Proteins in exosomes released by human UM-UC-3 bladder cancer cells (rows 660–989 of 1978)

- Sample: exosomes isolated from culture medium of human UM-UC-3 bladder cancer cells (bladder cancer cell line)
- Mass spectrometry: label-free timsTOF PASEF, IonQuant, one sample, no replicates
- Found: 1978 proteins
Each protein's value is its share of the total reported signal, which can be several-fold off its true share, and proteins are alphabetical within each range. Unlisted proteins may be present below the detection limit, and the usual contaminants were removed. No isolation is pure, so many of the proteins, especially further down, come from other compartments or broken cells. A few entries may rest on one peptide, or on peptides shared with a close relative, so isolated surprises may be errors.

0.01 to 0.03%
gene	protein	usual location
ABCC1	Multidrug resistance-associated protein 1	cell membrane and basolateral cell membrane
ABI1	Abl interactor 1	cytoplasm and nucleus
ACACA	Acetyl-CoA carboxylase 1	cytoplasm and cytosol
ACADVL	Very long-chain specific acyl-CoA dehydrogenase, mitochondrial	mitochondrion
ACIN1	Apoptotic chromatin condensation inducer in the nucleus	nucleus and nucleoplasm
ACO1	Cytoplasmic aconitate hydratase	cytoplasm and cytosol
ACOT7	Cytosolic acyl coenzyme A thioester hydrolase	cytoplasm and cytosol
ACP1	Low molecular weight phosphotyrosine protein phosphatase	cytoplasm
ACTR1A	Alpha-centractin	cytoplasm and cytoskeleton
ACTR3	Actin-related protein 3	cytoplasm and cytoskeleton
ADAM9	Disintegrin and metalloproteinase domain-containing protein 9	cell membrane and secreted
AGRN	Agrin	secreted and extracellular space
AKAP12	A-kinase anchor protein 12	cytoplasm and cell cortex
ANGPTL4	Angiopoietin-related protein 4	secreted and extracellular space
AP1M1	AP-1 complex subunit mu-1	Golgi and cytoplasmic vesicle
AP3D1	AP-3 complex subunit delta-1	cytoplasm and Golgi
ARFGEF1	Brefeldin A-inhibited guanine nucleotide-exchange protein 1	cytoplasm and perinuclear region
ARMC8	Armadillo repeat-containing protein 8	nucleus and cytoplasm
ARPC1B	Actin-related protein 2/3 complex subunit 1B	cytoplasm and cytoskeleton
ATG3	Ubiquitin-like-conjugating enzyme ATG3	cytoplasm
ATL3	Atlastin-3	endoplasmic reticulum
ATP6V1B2	V-type proton ATPase subunit B, brain isoform	apical cell membrane and melanosome
BAG2	BAG family molecular chaperone regulator 2	
BLVRB	Flavin reductase (NADPH)	cytoplasm
BUB3	Mitotic checkpoint protein BUB3	nucleus and chromosome
BZW1	eIF5-mimic protein 2	
CACNA2D1	Voltage-dependent calcium channel subunit alpha-2/delta-1	membrane and cell membrane
CACYBP	Calcyclin-binding protein	nucleus and cytoplasm
CAD	Multifunctional protein CAD	cytoplasm and nucleus
CAP2	Adenylyl cyclase-associated protein 2	cell membrane
CAPG	Macrophage-capping protein	nucleus and cytoplasm
CAPN1	Calpain-1 catalytic subunit	cytoplasm and cell membrane
CAPNS1	Calpain small subunit 1	cytoplasm and cell membrane
CAPRIN1	Caprin-1	cytoplasm and cytoplasmic ribonucleoprotein granule
CAT	Catalase	peroxisome
CBR1	Carbonyl reductase [NADPH] 1	cytoplasm
CBX3	Chromobox protein homolog 3	nucleus
CD109	CD109 antigen	cell membrane
CD82	CD82 antigen	cell membrane and cytoplasmic vesicle
CDC37	Hsp90 co-chaperone Cdc37	cytoplasm
CDK5	Cyclin-dependent kinase 5	cytoplasm and nucleus
CEP55	Centrosomal protein of 55 kDa	cytoplasm and cytoskeleton
CLDND1	Claudin domain-containing protein 1	cell junction and tight junction
CLEC3B	Tetranectin	secreted
CNDP2	Cytosolic non-specific dipeptidase	cytoplasm
COL4A2	Collagen alpha-2(IV) chain	secreted and extracellular space
COMP	Cartilage oligomeric matrix protein	secreted and extracellular space
COPB2	Coatomer subunit beta'	cytoplasm and cytosol
COPG1	Coatomer subunit gamma-1	cytoplasm and Golgi
COPG2	Coatomer subunit gamma-2	cytoplasm and cytosol
CPB2	Carboxypeptidase B2	secreted
CRMP1	Dihydropyrimidinase-related protein 1	cytoplasm and cytoskeleton
CS	Citrate synthase, mitochondrial	mitochondrion
CSNK2B	Casein kinase II subunit beta	nucleus
CTNND1	Catenin delta-1	cell junction and adherens junction
CXADR	Coxsackievirus and adenovirus receptor	cell membrane and basolateral cell membrane
CYRIB	CYFIP-related Rac1 interactor B	membrane and mitochondrion
DBN1	Drebrin	cytoplasm and cell projection
DBNL	Drebrin-like protein	cytoplasm and cytoskeleton
DDB1	DNA damage-binding protein 1	cytoplasm and nucleus
DDX1	ATP-dependent RNA helicase DDX1	nucleus and cytoplasm
DDX21	Nucleolar RNA helicase 2	nucleus and nucleolus
DDX46	Probable ATP-dependent RNA helicase DDX46	nucleus and cajal body
DHX15	ATP-dependent RNA helicase DHX15	nucleus and nucleolus
DKC1	H/ACA ribonucleoprotein complex subunit DKC1	nucleus and nucleolus
DNAJC13	DnaJ homolog subfamily C member 13	early endosome and early endosome membrane
DNM1	Dynamin-1	cell membrane and membrane
DSP	Desmoplakin	cell junction and desmosome
DYNC1I2	Cytoplasmic dynein 1 intermediate chain 2	cytoplasm and cytoskeleton
DYNLL1	Dynein light chain 1, cytoplasmic	cytoplasm and cytoskeleton
EEA1	Early endosome antigen 1	cytoplasm and early endosome membrane
EEF1E1	Eukaryotic translation elongation factor 1 epsilon-1	cytoplasm and cytosol
EHD2	EH domain-containing protein 2	cell membrane and membrane
EHD4	EH domain-containing protein 4	early endosome membrane and recycling endosome membrane
EIF3H	Eukaryotic translation initiation factor 3 subunit H	cytoplasm
EIF3I	Eukaryotic translation initiation factor 3 subunit I	cytoplasm
EIF3K	Eukaryotic translation initiation factor 3 subunit K	nucleus and cytoplasm
EIF3L	Eukaryotic translation initiation factor 3 subunit L	cytoplasm
EIF3M	Eukaryotic translation initiation factor 3 subunit M	cytoplasm
EIF4H	Eukaryotic translation initiation factor 4H	cytoplasm and perinuclear region
EIF5B	Eukaryotic translation initiation factor 5B	cytoplasm
ELAVL1	ELAV-like protein 1	cytoplasm and nucleus
ELOB	Elongin-B	nucleus
ELOC	Elongin-C	nucleus
EML2	Echinoderm microtubule-associated protein-like 2	cytoplasm and cytoskeleton
EPB41	Protein 4.1	cytoplasm and cytoskeleton
EPS15	Epidermal growth factor receptor substrate 15	cytoplasm and cell membrane
ESD	S-formylglutathione hydrolase	cytoplasm and cytoplasmic vesicle
ETF1	Eukaryotic peptide chain release factor subunit 1	cytoplasm
FABP5	Fatty acid-binding protein 5	cytoplasm and nucleus
FAM3C	Protein FAM3C	secreted and cytoplasmic vesicle
FBL	rRNA 2'-O-methyltransferase fibrillarin	nucleus and nucleolus
FH	Fumarate hydratase, mitochondrial	mitochondrion and cytoplasm
FKBP4	Peptidyl-prolyl cis-trans isomerase FKBP4	cytoplasm and cytosol
FLII	Protein flightless-1 homolog	nucleus and cytoplasm
FMNL1	Formin-like protein 1	cytoplasm and cell membrane
FMNL2	Formin-like protein 2	cytoplasm
FTH1	Ferritin heavy chain	cytoplasm and lysosome
FUBP3	Far upstream element-binding protein 3	nucleus
G3BP1	Ras GTPase-activating protein-binding protein 1	cytoplasm and cytosol
GARS1	Glycine--tRNA ligase	cytoplasm and cell projection
GART	Trifunctional purine biosynthetic protein adenosine-3	
GCLM	Glutamate--cysteine ligase regulatory subunit	
GEMIN5	Gem-associated protein 5	nucleus and nucleoplasm
GFM2	Ribosome-releasing factor 2, mitochondrial	mitochondrion
GFPT1	Glutamine--fructose-6-phosphate aminotransferase [isomerizing] 1	
GIPC1	PDZ domain-containing protein GIPC1	cytoplasm and membrane
GLUD1	Glutamate dehydrogenase 1, mitochondrial	mitochondrion and endoplasmic reticulum
GNA14	Guanine nucleotide-binding protein subunit alpha-14	
GNPDA1	Glucosamine-6-phosphate deaminase 1	cytoplasm
GNS	N-acetylglucosamine-6-sulfatase	lysosome
GOLM1	Golgi membrane protein 1	Golgi
GOT1	Aspartate aminotransferase, cytoplasmic	cytoplasm
GPM6A	Neuronal membrane glycoprotein M6-a	cell membrane and cell projection
GRHPR	Glyoxylate reductase/hydroxypyruvate reductase	
GSPT1	Eukaryotic peptide chain release factor GTP-binding subunit ERF3A	
GSPT2	Eukaryotic peptide chain release factor GTP-binding subunit ERF3B	cytoplasm
GSR	Glutathione reductase, mitochondrial	mitochondrion and cytoplasm
H1-5	Histone H1.5	nucleus and chromosome
HCFC1	Host cell factor 1	cytoplasm and nucleus
HDAC1	Histone deacetylase 1	nucleus
HDAC2	Histone deacetylase 2	nucleus and cytoplasm
HEG1	Protein HEG homolog 1	cell membrane and cell junction
HNRNPA0	Heterogeneous nuclear ribonucleoprotein A0	nucleus
HNRNPD	Heterogeneous nuclear ribonucleoprotein D0	nucleus and cytoplasm
HNRNPL	Heterogeneous nuclear ribonucleoprotein L	nucleus and nucleoplasm
HPCAL1	Hippocalcin-like protein 1	membrane
HSPA4L	Heat shock 70 kDa protein 4L	cytoplasm and nucleus
HSPE1	10 kDa heat shock protein, mitochondrial	mitochondrion
HYOU1	Hypoxia up-regulated protein 1	endoplasmic reticulum
IGSF3	Immunoglobulin superfamily member 3	membrane
ILF2	Interleukin enhancer-binding factor 2	nucleus and nucleolus
JUP	Junction plakoglobin	cell junction and adherens junction
KHSRP	Far upstream element-binding protein 2	nucleus and cytoplasm
KPNA1	Importin subunit alpha-5	cytoplasm and nucleus
KPNA2	Importin subunit alpha-1	cytoplasm and nucleus
KPNA3	Importin subunit alpha-4	cytoplasm and nucleus
KPNA6	Importin subunit alpha-7	
KTN1	Kinectin	endoplasmic reticulum
LAMB1	Laminin subunit beta-1	secreted and extracellular space
LASP1	LIM and SH3 domain protein 1	cytoplasm and cell cortex
LAT2	Linker for activation of T-cells family member 2	cell membrane
LCP1	Plastin-2	cytoplasm and cytoskeleton
LIMS1	LIM and senescent cell antigen-like-containing domain protein 1	cell junction and focal adhesion
LMNB1	Lamin-B1	nucleus
LRRC57	Leucine-rich repeat-containing protein 57	membrane
LUC7L2	Putative RNA-binding protein Luc7-like 2	nucleus and nucleoplasm
LYN	Tyrosine-protein kinase Lyn	cell membrane and nucleus
MAPK1	Mitogen-activated protein kinase 1	cytoplasm and cytoskeleton
MAPK1IP1L	MAPK-interacting and spindle-stabilizing protein-like	
MAPRE1	Microtubule-associated protein RP/EB family member 1	cytoplasm and cytoskeleton
MCM5	DNA replication licensing factor MCM5	nucleus and chromosome
MCM6	DNA replication licensing factor MCM6	nucleus and chromosome
MCM7	DNA replication licensing factor MCM7	nucleus and chromosome
MITD1	MIT domain-containing protein 1	late endosome membrane and midbody
MVB12A	Multivesicular body subunit 12A	cytoplasm and nucleus
MYO1B	Unconventional myosin-Ib	
NAA15	N-alpha-acetyltransferase 15, NatA auxiliary subunit	cytoplasm and nucleus
NAMPT	Nicotinamide phosphoribosyltransferase	nucleus and cytoplasm
NARS1	Asparagine--tRNA ligase, cytoplasmic	cytoplasm
NCKAP1	Nck-associated protein 1	cell membrane and cell projection
NCSTN	Nicastrin	membrane and cytoplasmic vesicle membrane
NDRG3	Protein NDRG3	
NEDD4	E3 ubiquitin-protein ligase NEDD4	cytoplasm and nucleus
NEDD4L	E3 ubiquitin-protein ligase NEDD4-like	cytoplasm and Golgi
NIBAN2	Protein Niban 2	cytoplasm and cytosol
NID1	Nidogen-1	secreted and extracellular space
NOLC1	Nucleolar and coiled-body phosphoprotein 1	nucleus and nucleolus
NOP2	28S rRNA (cytosine(4447)-C(5))-methyltransferase	nucleus and nucleolus
NOP56	Nucleolar protein 56	nucleus and nucleolus
NOP58	Nucleolar protein 58	nucleus and nucleolus
NPTN	Neuroplastin	cell membrane and postsynaptic density
NSF	Vesicle-fusing ATPase	cytoplasm
NSFL1C	NSFL1 cofactor p47	nucleus and Golgi
OXSR1	Serine/threonine-protein kinase OSR1	cytoplasm
PAFAH1B2	Platelet-activating factor acetylhydrolase IB subunit alpha2	cytoplasm
PAFAH1B3	Platelet-activating factor acetylhydrolase IB subunit alpha1	cytoplasm
PAK2	Serine/threonine-protein kinase PAK 2	cytoplasm and nucleus
PCMT1	Protein-L-isoaspartate(D-aspartate) O-methyltransferase	cytoplasm and cytosol
PELP1	Proline-, glutamic acid- and leucine-rich protein 1	nucleus and nucleolus
PFDN2	Prefoldin subunit 2	nucleus and cytoplasm
PFN2	Profilin-2	cytoplasm and cytoskeleton
PIP4K2A	Phosphatidylinositol 5-phosphate 4-kinase type-2 alpha	cell membrane and nucleus
PIP4K2B	Phosphatidylinositol 5-phosphate 4-kinase type-2 beta	endoplasmic reticulum and cell membrane
PIP5K1A	Phosphatidylinositol 4-phosphate 5-kinase type-1 alpha	cell membrane and cytoplasm
PLAA	Phospholipase A-2-activating protein	nucleus and cytoplasm
PLOD2	Procollagen-lysine,2-oxoglutarate 5-dioxygenase 2	rough endoplasmic reticulum membrane
PLP2	Proteolipid protein 2	membrane
PLS1	Plastin-1	cytoplasm and cell projection
PLTP	Phospholipid transfer protein	secreted and nucleus
PLXNA1	Plexin-A1	cell membrane
PLXNB2	Plexin-B2	cell membrane
PNP	Purine nucleoside phosphorylase	cytoplasm
PODXL	Podocalyxin	apical cell membrane and cell projection
PPA1	Inorganic pyrophosphatase	cytoplasm
PPIL4	Peptidyl-prolyl cis-trans isomerase-like 4	nucleus
PPP2R2A	Serine/threonine-protein phosphatase 2A 55 kDa regulatory subunit B alpha isoform	
PRDX5	Peroxiredoxin-5, mitochondrial	mitochondrion and cytoplasm
PRG4	Proteoglycan 4	secreted
PRKAG1	5'-AMP-activated protein kinase subunit gamma-1	
PRPF40A	Pre-mRNA-processing factor 40 homolog A	nucleus
PRPF8	Pre-mRNA-processing-splicing factor 8	nucleus
PSAP	Prosaposin	lysosome and secreted
PSAT1	Phosphoserine aminotransferase	
PSEN1	Presenilin-1	endoplasmic reticulum and Golgi
PSMA4	Proteasome subunit alpha type-4	cytoplasm and nucleus
PSMB1	Proteasome subunit beta type-1	cytoplasm and nucleus
PSMB4	Proteasome subunit beta type-4	cytoplasm and nucleus
PSMB5	Proteasome subunit beta type-5	cytoplasm and nucleus
PSMD14	26S proteasome non-ATPase regulatory subunit 14	
PSMD5	26S proteasome non-ATPase regulatory subunit 5	
PSME3	Proteasome activator complex subunit 3	nucleus and cytoplasm
PTGES3	Prostaglandin E synthase 3	cytoplasm
PTPRF	Receptor-type tyrosine-protein phosphatase F	membrane
QARS1	Glutamine--tRNA ligase	cytoplasm and cytosol
RAB27A	Ras-related protein Rab-27A	membrane and melanosome
RAB32	Ras-related protein Rab-32	mitochondrion and cytoplasmic vesicle
RAB6A	Ras-related protein Rab-6A	Golgi and cytoplasmic vesicle
RAD23B	UV excision repair protein RAD23 homolog B	nucleus and cytoplasm
RAD50	DNA repair protein RAD50	nucleus and chromosome
RASA3	Ras GTPase-activating protein 3	cell membrane
RBM25	RNA-binding protein 25	nucleus and cytoplasm
RBM39	RNA-binding protein 39	nucleus
RBX1	E3 ubiquitin-protein ligase RBX1	cytoplasm and nucleus
RECQL	ATP-dependent DNA helicase Q1	nucleus
RFC4	Replication factor C subunit 4	nucleus
RFC5	Replication factor C subunit 5	nucleus
RHAG	Ammonium transporter Rh type A	membrane
RNH1	Ribonuclease inhibitor	cytoplasm and nucleus
RP2	Protein XRP2	cell membrane and cell projection
RPA1	Replication protein A 70 kDa DNA-binding subunit	nucleus and pml body
RPL13	Large ribosomal subunit protein eL13	cytoplasm
RPL21	Large ribosomal subunit protein eL21	cytoplasm and cytosol
RPL22	Large ribosomal subunit protein eL22	cytoplasm
RPL26	Large ribosomal subunit protein uL24	cytoplasm
RPL32	Large ribosomal subunit protein eL32	cytoplasm
RPL36	Large ribosomal subunit protein eL36	cytoplasm and cytosol
RPL9P9		
RPLP1	Large ribosomal subunit protein P1	
RPS15	Small ribosomal subunit protein uS19	cytoplasm
RPS19	Small ribosomal subunit protein eS19	cytoplasm and nucleus
RPS27L	Ribosomal protein eS27-like	
RSU1	Ras suppressor protein 1	
RTCB	RNA-splicing ligase RtcB homolog	nucleus and cytoplasm
S100A16	Protein S100-A16	nucleus and nucleolus
SAA4	Serum amyloid A-4 protein	secreted
SAR1B	Small COPII coat GTPase SAR1B	endoplasmic reticulum and Golgi
SART3	Spliceosome associated factor 3, U4/U6 recycling protein	nucleus and nucleoplasm
SCAMP1	Secretory carrier-associated membrane protein 1	Golgi and recycling endosome membrane
SCAMP2	Secretory carrier-associated membrane protein 2	Golgi and recycling endosome membrane
SCARB1	Scavenger receptor class B member 1	cell membrane and membrane
SCRIB		
SEC22B	Vesicle-trafficking protein SEC22b	endoplasmic reticulum and Golgi
SEC23IP	SEC23-interacting protein	cytoplasmic vesicle and copii-coated vesicle membrane
SEMA3C	Semaphorin-3C	secreted
SEPTIN11	Septin-11	cytoplasm and cytoskeleton
SEPTIN6	Septin-6	cytoplasm and cytoskeleton
SERPINH1	Serpin H1	endoplasmic reticulum
SET	Protein SET	cytoplasm and cytosol
SF3B1	Splicing factor 3B subunit 1	nucleus
SF3B3	Splicing factor 3B subunit 3	nucleus
SH3KBP1	SH3 domain-containing kinase-binding protein 1	cytoplasm and cytoskeleton
SLC12A2	Solute carrier family 12 member 2	basolateral cell membrane
SLC17A9	Voltage-gated purine nucleotide uniporter SLC17A9	cytoplasmic vesicle and secretory vesicle
SLC26A2	Sulfate transporter	cell membrane and apical cell membrane
SLC2A3	Solute carrier family 2, facilitated glucose transporter member 3	cell membrane and perikaryon
SLC38A1	Sodium-coupled neutral amino acid symporter 1	cell membrane
SLC39A10	Zinc transporter ZIP10	cell membrane and apical cell membrane
SLC44A2	Choline transporter-like protein 2	cell membrane and mitochondrion
SLC4A1	Band 3 anion transport protein	cell membrane and basolateral cell membrane
SLC5A6	Sodium-dependent multivitamin transporter	cell membrane and apical cell membrane
SLC6A6	Sodium- and chloride-dependent taurine transporter	cell membrane
SLC7A1	High affinity cationic amino acid transporter 1	cell membrane
SMC3	Structural maintenance of chromosomes protein 3	nucleus and chromosome
SMC4	Structural maintenance of chromosomes protein 4	nucleus and cytoplasm
SND1	Staphylococcal nuclease domain-containing protein 1	cytoplasm and nucleus
SNRNP70	U1 small nuclear ribonucleoprotein 70 kDa	nucleus and nucleoplasm
SNRPGP15	Putative small nuclear ribonucleoprotein G-like protein 15	nucleus
SNX1	Sorting nexin-1	endosome membrane and Golgi
SNX2	Sorting nexin-2	early endosome membrane and cell projection
SNX3	Sorting nexin-3	early endosome and cytoplasmic vesicle
SNX9	Sorting nexin-9	cytoplasmic vesicle membrane and cell membrane
SOD1	Superoxide dismutase [Cu-Zn]	cytoplasm and nucleus
SORD	Sorbitol dehydrogenase	mitochondrion and cell projection
SPTAN1	Spectrin alpha chain, non-erythrocytic 1	cytoplasm and cytoskeleton
SRP54	Signal recognition particle subunit SRP54	nucleus and cytoplasm
SRRM1	Serine/arginine repetitive matrix protein 1	nucleus
SRSF5	Serine/arginine-rich splicing factor 5	nucleus
SSRP1	FACT complex subunit SSRP1	nucleus and nucleolus
ST13	Hsc70-interacting protein	cytoplasm
STEAP3	Metalloreductase STEAP3	endosome membrane
STOML2	Stomatin-like protein 2, mitochondrial	cell membrane and mitochondrion
TALDO1	Transaldolase	nucleus and cytoplasm
TAOK1	Serine/threonine-protein kinase TAO1	cytoplasm
TAOK3	Serine/threonine-protein kinase TAO3	cytoplasm and cell membrane
TARDBP	TAR DNA-binding protein 43	nucleus and cytoplasm
TAX1BP3	Tax1-binding protein 3	cytoplasm and nucleus
TBL3	Transducin beta-like protein 3	nucleus and nucleolus
TCOF1	Treacle protein	nucleus and nucleolus
TES	Testin	cytoplasm and cell junction
TIPRL	TIP41-like protein	cytoplasm
TKT	Transketolase	
TM9SF3	Transmembrane 9 superfamily member 3	membrane
TM9SF4	Transmembrane 9 superfamily member 4	membrane and Golgi
TMBIM1	Protein lifeguard 3	membrane and lysosome
TMED7	Transmembrane emp24 domain-containing protein 7	endoplasmic reticulum and Golgi
TNIK	TRAF2 and NCK-interacting protein kinase	nucleus and cytoplasm
TOLLIP	Toll-interacting protein	cytoplasm and endosome
TOP1	DNA topoisomerase 1	nucleus and nucleolus
TOP2A	DNA topoisomerase 2-alpha	cytoplasm and nucleus
TWF1	Twinfilin-1	cytoplasm and cytoskeleton
TXNDC5	Thioredoxin domain-containing protein 5	endoplasmic reticulum
TYMS	Thymidylate synthase	nucleus and cytoplasm
U2AF2	Splicing factor U2AF 65 kDa subunit	nucleus
UBE2C	Ubiquitin-conjugating enzyme E2 C	
UEVLD	Ubiquitin-conjugating enzyme E2 variant 3	
UGDH	UDP-glucose 6-dehydrogenase	
UMPS	Uridine 5'-monophosphate synthase	
USP5	Ubiquitin carboxyl-terminal hydrolase 5	cytoplasm and stress granule
UTRN	Utrophin	postsynaptic cell membrane and cytoplasm
VAMP7	Vesicle-associated membrane protein 7	cytoplasmic vesicle and secretory vesicle membrane
VDAC3	Non-selective voltage-gated ion channel VDAC3	mitochondrion and membrane
VPS26A	Vacuolar protein sorting-associated protein 26A	cytoplasm and endosome membrane
VPS28	Vacuolar protein sorting-associated protein 28 homolog	cell membrane and late endosome membrane
VPS29	Vacuolar protein sorting-associated protein 29	cytoplasm and membrane
XPO1	Exportin-1	cytoplasm and nucleus
YBX3	Y-box-binding protein 3	cytoplasm and nucleus
ZC3HAV1	Zinc finger CCCH-type antiviral protein 1	cytoplasm and nucleus
ZDHHC5	Palmitoyltransferase ZDHHC5	cell membrane and synapse
ZW10	Centromere/kinetochore protein zw10 homolog	cytoplasm and endoplasmic reticulum